Title: RHTO_00652 Class II aldolase/adducin domain containing protein, Rhodotorula toruloides [M7XQ93]

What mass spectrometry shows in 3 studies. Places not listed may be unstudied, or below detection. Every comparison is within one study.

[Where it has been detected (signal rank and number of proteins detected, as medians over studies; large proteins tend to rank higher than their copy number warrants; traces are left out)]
* cultured cells | #1100 of 2400 (2 studies, 400 to 1800)

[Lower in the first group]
* Rhodotorula toruloides cells grown on xylose in batch bioreactors; 168 h late stationary phase vs 48 h exponential phase: quantified only in Reference 48 h (n=3)
* Rhodotorula toruloides CCT 7815 cells grown in batch bioreactors in chemically defined mineral medium; xylose vs glucose as carbon source, exponential phase: 10x (n=2)